Pseudomonas aeruginosa exaB (Cytochrome c550)

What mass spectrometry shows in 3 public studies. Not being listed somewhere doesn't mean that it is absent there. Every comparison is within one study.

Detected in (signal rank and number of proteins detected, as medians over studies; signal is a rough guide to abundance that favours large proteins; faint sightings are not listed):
  cultured cells  #3100 of 4400 (1 study)

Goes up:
  transition to carbon starvation (immediately after switch) vs 48 h nitrogen starvation — Pseudomonas aeruginosa UCBPP-PA14 cells in MOPS minimal medium — 6.8× (n=4)
  24 h carbon starvation (after nitrogen starvation) vs 48 h nitrogen starvation — Pseudomonas aeruginosa UCBPP-PA14 cells in MOPS minimal medium — 4.3× (n=4)
  10 µM D3 vs DMSO — Pseudomonas aeruginosa PAO1 cells — 2.3× (n=4)

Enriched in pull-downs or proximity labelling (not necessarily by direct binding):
  heme probe IW02 vs DMSO — probe-labelled, biotin-enriched proteins from Pseudomonas aeruginosa PAO1 cells — 98× (n=4)
  heme probe IW28 vs DMSO — probe-labelled, biotin-enriched proteins from Pseudomonas aeruginosa PAO1 cells — 37× (n=4)